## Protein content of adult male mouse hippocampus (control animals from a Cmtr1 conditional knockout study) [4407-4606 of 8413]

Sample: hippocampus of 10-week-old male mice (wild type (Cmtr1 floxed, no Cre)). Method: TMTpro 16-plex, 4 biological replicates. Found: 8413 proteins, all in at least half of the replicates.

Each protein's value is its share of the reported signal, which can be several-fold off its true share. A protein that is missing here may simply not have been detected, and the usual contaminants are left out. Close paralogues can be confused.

Heme A synthase COX15 (Cox15) [Q8BJ03]: 30 ppm; UBX domain-containing protein 2B (Ubxn2b) [Q0KL01]: 30 ppm; GTP-binding protein REM 2 (Rem2) [E9Q4D5]: 30 ppm; CUB and sushi domain-containing protein 3 (Csmd3) [E9PWJ0]: 30 ppm; Ras-related protein Ral-B (Ralb) [Q9JIW9]: 30 ppm; Eukaryotic translation initiation factor 2D (Eif2d) [Q61211]: 30 ppm; Rab effector MyRIP (Myrip) [Q8K3I4]: 30 ppm; CST complex subunit STN1 (Stn1) [Q8K2X3]: 30 ppm; Leucine-rich repeat transmembrane neuronal protein 2 (Lrrtm2) [Q8BGA3]: 30 ppm; DNA-directed RNA polymerases I, II, and III subunit RPABC1 (Polr2e) [Q80UW8]: 30 ppm; LIM and cysteine-rich domains protein 1 (Lmcd1) [Q8VEE1]: 30 ppm; LysM and putative peptidoglycan-binding domain-containing protein 1 (Lysmd1) [Q9D0E3]: 30 ppm; G protein-coupled receptor kinase 3 (Grk3) [Q3UYH7]: 30 ppm; Putative monooxygenase p33MONOX (P33monox) [Q9DBN4]: 30 ppm.
Sodium channel regulatory subunit beta-4 (Scn4b) [Q7M729]: 30 ppm; Succinate dehydrogenase cytochrome b560 subunit, mitochondrial (Sdhc) [Q9CZB0]: 30 ppm; tRNA wybutosine-synthesizing protein 5 (Tyw5) [A2RSX7]: 30 ppm; Inter-alpha-trypsin inhibitor heavy chain H5 (Itih5) [Q8BJD1]: 30 ppm; Catenin alpha-3 (Ctnna3) [Q65CL1]: 30 ppm; NAD(P)H dehydrogenase [quinone] 1 (Nqo1) [Q64669]: 30 ppm; Cingulin-like protein 1 (Cgnl1) [Q6AW69]: 30 ppm; Cytochrome P450 7B1 (Cyp7b1) [Q60991]: 30 ppm; N-acylneuraminate-9-phosphatase (Nanp) [Q9CPT3]: 30 ppm; N-alpha-acetyltransferase 20 (Naa20) [P61600]: 30 ppm; Prothrombin (F2) [P19221]: 30 ppm; Methionine-R-sulfoxide reductase B2, mitochondrial (Msrb2) [Q78J03]: 29 ppm; Nuclear receptor-interacting protein 3 (Nrip3) [Q9JJR9]: 29 ppm; Myocardin-related transcription factor A (Mrtfa) [D3YUI2]: 29 ppm.
Zyxin (Zyx) [Q62523]: 29 ppm; ELMO domain-containing protein 1 (Elmod1) [Q3V1U8]: 29 ppm; Kinesin-like protein KIF21B (Kif21b) [F8VQE2]: 29 ppm; Spliceosome-associated protein CWC27 homolog (Cwc27) [Q3TKY6]: 29 ppm; Serine/threonine-protein kinase 38-like (Stk38l) [Q7TSE6]: 29 ppm; Oligoribonuclease, mitochondrial (Rexo2) [Q9D8S4]: 29 ppm; Uncharacterized protein C6orf47 homolog (D17h6s53e) [Q9Z1R4]: 29 ppm; Signal recognition particle 19 kDa protein (Srp19) [Q9D104]: 29 ppm; Heat shock 70 kDa protein 14 (Hspa14) [Q99M31]: 29 ppm; Arginine-hydroxylase NDUFAF5, mitochondrial (Ndufaf5) [A2APY7]: 29 ppm; Transmembrane protein 109 (Tmem109) [D3Z0I8]: 29 ppm; Leucine-rich repeat and calponin homology domain-containing protein 2 (Lrch2) [F6VQ19]: 29 ppm; N(6)-adenosine-methyltransferase non-catalytic subunit METTL14 (Mettl14) [Q3UIK4]: 29 ppm; Paraneoplastic antigen-like protein 8A (Pnma8a) [Q80VM8]: 29 ppm.
Small ribosomal subunit protein mS40 (Mrps18b) [Q99N84]: 29 ppm; 3-ketodihydrosphingosine reductase (Kdsr) [Q6GV12]: 29 ppm; BCL2/adenovirus E1B 19 kDa protein-interacting protein 3-like (Bnip3l) [Q91Z78]: 29 ppm; Ubiquitin-associated domain-containing protein 2 (Ubac2) [Q8R1K1]: 29 ppm; Protocadherin Fat 3 (Fat3) [Q8BNA6]: 29 ppm; RNA 3'-terminal phosphate cyclase (RtcA) [Q9D7H3]: 29 ppm; Peptide-N(4)-(N-acetyl-beta-glucosaminyl)asparagine amidase (Ngly1) [Q9JI78]: 29 ppm; BAG family molecular chaperone regulator 1 (Bag1) [Q60739]: 29 ppm; Laminin subunit beta-1 (Lamb1) [E9QN70]: 29 ppm; Putative RNA-binding protein Luc7-like 1 (Luc7l) [Q9CYI4]: 29 ppm; H1 histone family, member X (H1f10) [Q80ZM5]: 29 ppm; Uridine 5'-monophosphate synthase (Umps) [P13439]: 29 ppm; Hsp70-binding protein 1 (Hspbp1) [Q99P31]: 29 ppm; Phospholipid scramblase 3 (Plscr3) [Q9JIZ9]: 29 ppm.
CXADR-like membrane protein (Clmp) [Q8R373]: 29 ppm; Coagulation factor XIII A chain (F13a1) [Q8BH61]: 29 ppm; Sprouty-related, EVH1 domain-containing protein 1 (Spred1) [Q924S8]: 29 ppm; LEM domain-containing protein 2 (Lemd2) [Q6DVA0]: 29 ppm; UBX domain-containing protein 1 (Ubxn1) [A0A498WFS2]: 29 ppm; Serine/threonine-protein kinase LMTK1 (Aatk) [B1AZF3]: 29 ppm; CKLF-like MARVEL transmembrane domain-containing protein 4 (Cmtm4) [Q8CJ61]: 29 ppm; CCHC-type zinc finger nucleic acid binding protein (Cnbp) [P53996]: 29 ppm; Cytochrome c oxidase subunit 6A1, mitochondrial (Cox6a1) [P43024]: 29 ppm; Protein dopey-1 (Dop1a) [H7BWZ9]: 29 ppm; Peroxisomal 2,4-dienoyl-CoA reductase [(3E)-enoyl-CoA-producing] (Decr2) [Q9WV68]: 29 ppm; Histone-binding protein RBBP7 (Rbbp7) [Q60973]: 29 ppm; Coiled-coil domain-containing protein 9 (Ccdc9) [Q8VC31]: 29 ppm; Zinc finger CCCH domain-containing protein 14 (Zc3h14) [Q8BJ05]: 29 ppm.
cGMP-dependent protein kinase 1 (Prkg1) [P0C605]: 29 ppm; Serine/threonine-protein phosphatase 2B catalytic subunit gamma isoform (Ppp3cc) [P48455]: 29 ppm; E3 ubiquitin-protein ligase makorin-2 (Mkrn2) [Q9ERV1]: 29 ppm; Fibroblast growth factor receptor 1 (Fgfr1) [P16092]: 29 ppm; Beta-B1 crystallin (Crybb1) [E9PYP8]: 29 ppm; Nuclear receptor coactivator 1 (Ncoa1) [P70365]: 29 ppm; Lysine-specific demethylase 3B (Kdm3b) [Q6ZPY7]: 29 ppm; Peptidyl-prolyl cis-trans isomerase-like 4 (Ppil4) [Q9CXG3]: 29 ppm; Serine protease HTRA1 (Htra1) [Q9R118]: 29 ppm; Protein-lysine N-trimethyltransferase SMYD5 (Smyd5) [Q3TYX3]: 29 ppm; Glucocorticoid receptor (Nr3c1) [P06537]: 29 ppm; Methylthioribose-1-phosphate isomerase (Mri1) [Q9CQT1]: 29 ppm; Torsin-1A-interacting protein 2 (Tor1aip2) [Q8BYU6]: 29 ppm; CWF19-like protein 1 (Cwf19l1) [Q8CI33]: 29 ppm.
Glutamate receptor ionotropic, kainate 5 (Grik5) [Q61626]: 28 ppm; Copine-9 (Cpne9) [A0A0R4J0J1]: 28 ppm; Cyclin-Y-like protein 1 (Ccnyl1) [D3YUJ3]: 28 ppm; Adhesion G protein-coupled receptor L2 (Adgrl2) [A0A0G2JDE3]: 28 ppm; Melanoma-associated antigen D1 (Maged1) [Q9QYH6]: 28 ppm; Gamma-aminobutyric acid receptor subunit alpha-6 (Gabra6) [P16305]: 28 ppm; Glutaminase liver isoform, mitochondrial (Gls2) [Q571F8]: 28 ppm; Lysosome membrane protein 2 (Scarb2) [O35114]: 28 ppm; Presenilins-associated rhomboid-like protein, mitochondrial (Parl) [A0A338P6U4]: 28 ppm; Paralemmin-3 (Palm3) [A2TJV2]: 28 ppm; Phosducin-like protein (Pdcl) [Q9DBX2]: 28 ppm; Alanine--tRNA ligase, mitochondrial (Aars2) [Q14CH7]: 28 ppm; Proline-rich transmembrane protein 3 (Prrt3) [A0A0N4SVB5]: 28 ppm; Consortin (Cnst) [Q8CBC4]: 28 ppm.
RNA-binding protein Musashi homolog 2 (Msi2) [Q920Q6]: 28 ppm; Hyaluronan and proteoglycan link protein 2 (Hapln2) [Q9ESM3]: 28 ppm; Dual 3',5'-cyclic-AMP and -GMP phosphodiesterase 11A (Pde11a) [P0C1Q2]: 28 ppm; Tetratricopeptide repeat protein 38 (Ttc38) [A3KMP2]: 28 ppm; THO complex subunit 3 (Thoc3) [Q8VE80]: 28 ppm; Serine/threonine-protein kinase 25 (Stk25) [Q9Z2W1]: 28 ppm; Prostaglandin G/H synthase 1 (Ptgs1) [P22437]: 28 ppm; Bis(5'-adenosyl)-triphosphatase enpp4 (Enpp4) [Q8BTJ4]: 28 ppm; Cohesin subunit SA-2 (Stag2) [O35638]: 28 ppm; Potassium voltage-gated channel subfamily B member 1 (Kcnb1) [Q03717]: 28 ppm; Tetratricopeptide repeat protein 39B (Ttc39b) [Q8BYY4]: 28 ppm; Leucine-rich repeat-containing protein 49 (Lrrc49) [Q91YK0]: 28 ppm; 26S proteasome non-ATPase regulatory subunit 9 (Psmd9) [Q9CR00]: 28 ppm; Transcription initiation factor IIA subunit 2 (Gtf2a2) [Q80ZM7]: 28 ppm.
DNA ligase (Lig3) [Q3UC82]: 28 ppm; FYVE and coiled-coil domain-containing protein 1 (Fyco1) [Q8VDC1]: 28 ppm; Msx2-interacting protein (Spen) [Q62504]: 28 ppm; Cyclin-dependent kinase 9 (Cdk9) [Q99J95]: 28 ppm; Aspartyl/asparaginyl beta-hydroxylase (Asph) [Q8CBM2]: 28 ppm; Protein arginine N-methyltransferase 9 (Prmt9) [Q3U3W5]: 28 ppm; Splicing factor U2AF 35 kDa subunit (U2af1) [Q9D883]: 28 ppm; Fructose-2,6-bisphosphatase TIGAR (Tigar) [Q8BZA9]: 28 ppm; Ras-related GTP-binding protein (Rragd) [B1AWT2]: 28 ppm; Cytoglobin (Cygb) [Q9CX80]: 28 ppm; Ephrin type-B receptor 3 (Ephb3) [P54754]: 28 ppm; Intraflagellar transport protein 81 homolog (Ift81) [O35594]: 28 ppm; Transducin-like enhancer protein 1 (Tle1) [Q5SQA3]: 28 ppm; Allograft inflammatory factor 1 (Aif1) [O70200]: 28 ppm.
ATP synthase F1 subunit epsilon (Atpif1) [E9PV44]: 28 ppm; Alpha-1-acid glycoprotein 1 (Orm1) [Q60590]: 28 ppm; Zinc-regulated GTPase metalloprotein activator 1 (Zng1) [Q8VEH6]: 28 ppm; Family with sequence similarity 98, member C (Fam98c) [E9PYD1]: 28 ppm; Uncharacterized aarF domain-containing protein kinase 5 (Adck5) [Q80V03]: 28 ppm; Ran-binding protein 10 (Ranbp10) [A0A0R4J0G4]: 28 ppm; Neuropilin and tolloid-like protein 2 (Neto2) [Q8BNJ6]: 28 ppm; Complement C1q tumor necrosis factor-related protein 4 (C1qtnf4) [Q8R066]: 28 ppm; R3H domain-containing 1 (R3hdm1) [E9Q9Q2]: 28 ppm; Vesicle-associated membrane protein 4 (Vamp4) [Q8BSN6]: 28 ppm; Mediator of RNA polymerase II transcription subunit 14 (Med14) [A2ABV5]: 28 ppm; Reticulon-4 receptor-like 2 (Rtn4rl2) [A2ATS6]: 28 ppm; E3 ubiquitin-protein ligase RNF25 (Rnf25) [Q9QZR0]: 27 ppm; Ras-related protein Rab-2B (Rab2b) [P59279]: 27 ppm.
Arf-GAP with Rho-GAP domain, ANK repeat and PH domain-containing protein 1 (Arap1) [Q4LDD4]: 27 ppm; Synaptosomal-associated protein 29 (Snap29) [Q9ERB0]: 27 ppm; Bromodomain-containing protein 7 (Brd7) [O88665]: 27 ppm; Lymphocyte antigen 6E (Ly6e) [A0A087WNT2]: 27 ppm; Abscission/NoCut checkpoint regulator (Zfyve19) [Q9DAZ9]: 27 ppm; Gap junction gamma-3 protein (Gjc3) [Q921C1]: 27 ppm; Autotaxin (Enpp2) [Q9R1E6]: 27 ppm; Arylsulfatase A (Arsa) [P50428]: 27 ppm; Beta-mannosidase (Manba) [A0A0R4J092]: 27 ppm; H/ACA ribonucleoprotein complex subunit DKC1 (Dkc1) [Q9ESX5]: 27 ppm; Transmembrane and ubiquitin-like domain-containing protein 1 (Tmub1) [E9QN77]: 27 ppm; Exosome complex component MTR3 (Exosc6) [Q8BTW3]: 27 ppm; Pumilio homolog 2 (Pum2) [Q3UR91]: 27 ppm; Guanine nucleotide exchange factor C9orf72 homolog (C9orf72) [Q6DFW0]: 27 ppm.
Double-stranded RNA-binding protein Staufen homolog 2 (Stau2) [D3Z6D2]: 27 ppm; Acidic fibroblast growth factor intracellular-binding protein (Fibp) [Q9JI19]: 27 ppm; Autophagy-related protein 101 (Atg101) [Q9D8Z6]: 27 ppm; DnaJ homolog subfamily B member 12 (Dnajb12) [Q9QYI4]: 27 ppm; Neuroendocrine convertase 2 (Pcsk2) [P21661]: 27 ppm; Proton-dependent high affinity oligopeptide transporter PepT2 (Slc15a2) [Q9JM03]: 27 ppm; Rho guanine nucleotide exchange factor 4 (Arhgef4) [E9PYK8]: 27 ppm; Zinc finger CCCH domain-containing protein 11A (Zc3h11a) [Q6NZF1]: 27 ppm; WD repeat domain 17 (Wdr17) [H3BLI8]: 27 ppm; Serine protease inhibitor A3N (Serpina3n) [G3X8T9]: 27 ppm; FXYD domain-containing ion transport regulator (Fxyd7) [A0A0U1RPY2]: 27 ppm; Hydroxyacid-oxoacid transhydrogenase, mitochondrial (Adhfe1) [Q8R0N6]: 27 ppm; Protein Smaug homolog 2 (Samd4b) [G5E8A7]: 27 ppm; Ribosomal RNA processing protein 1 homolog A (Rrp1) [P56183]: 27 ppm.
Phosphoethanolamine/phosphocholine phosphatase (Phospho1) [Q8R2H9]: 27 ppm; Ribosome quality control complex subunit NEMF (Nemf) [Q8CCP0]: 27 ppm; Nuclear autoantigenic sperm protein (Nasp) [Q99MD9]: 27 ppm; Protein numb homolog (Numb) [Q9QZS3]: 27 ppm; Solute carrier family 23 member 2 (Slc23a2) [Q9EPR4]: 27 ppm; Constitutive coactivator of peroxisome proliferator-activated receptor gamma (Fam120b) [Q6RI63]: 27 ppm; Intraflagellar transport protein 25 homolog (Ift25) [Q9D6H2]: 27 ppm; UBX domain-containing protein 7 (Ubxn7) [G5E8R8]: 27 ppm; A-kinase anchor protein 7 isoform gamma (Akap7) [Q7TN79]: 27 ppm; Splicing factor, suppressor of white-apricot homolog (Sfswap) [Q3USH5]: 27 ppm; Phosphatidylinositol 3,4,5-trisphosphate 5-phosphatase 2 (Inppl1) [Q6P549]: 27 ppm; Complex I intermediate-associated protein 30, mitochondrial (Ndufaf1) [A2AQ17]: 27 ppm; Neuroligin-1 (Nlgn1) [E9QK34]: 27 ppm; Tudor domain-containing protein 7 (Tdrd7) [Q8K1H1]: 27 ppm.
BUB3-interacting and GLEBS motif-containing protein ZNF207 (Znf207) [Q9JMD0]: 27 ppm; Non-specific serine/threonine protein kinase (Rps6ka3) [B1AXN9]: 27 ppm; Ankyrin repeat domain-containing protein 63 (Ankrd63) [A2ARS0]: 27 ppm; Peptidyl-tRNA hydrolase 2, mitochondrial (Ptrh2) [Q8R2Y8]: 27 ppm; LHFPL tetraspan subfamily member 4 protein (Lhfpl4) [Q5U4E0]: 27 ppm; Protein unc-79 homolog (Unc79) [J3QNP0]: 27 ppm; Transcription initiation factor IIB (Gtf2b) [P62915]: 27 ppm; Large ribosomal subunit protein mL40 (Mrpl40) [Q9Z2Q5]: 27 ppm; E3 ubiquitin-protein ligase ZNF598 (Znf598) [Q80YR4]: 27 ppm; Intraflagellar transport protein 122 homolog (Ift122) [Q6NWV3]: 27 ppm; General transcription factor 3C polypeptide 4 (Gtf3c4) [Q8BMQ2]: 27 ppm; Small ribosomal subunit protein uS9m (Mrps9) [Q9D7N3]: 27 ppm; SUN domain-containing ossification factor (Suco) [Q8C341]: 27 ppm; Tyrosine-protein kinase Yes (Yes1) [Q04736]: 27 ppm.
Guanine nucleotide exchange factor MSS4 (Rabif) [Q91X96]: 27 ppm; Secernin-2 (Scrn2) [Q8VCA8]: 27 ppm; Sorting nexin (Snx18) [Q8C788]: 27 ppm; KRR1 small subunit processome component homolog (Krr1) [Q8BGA5]: 27 ppm.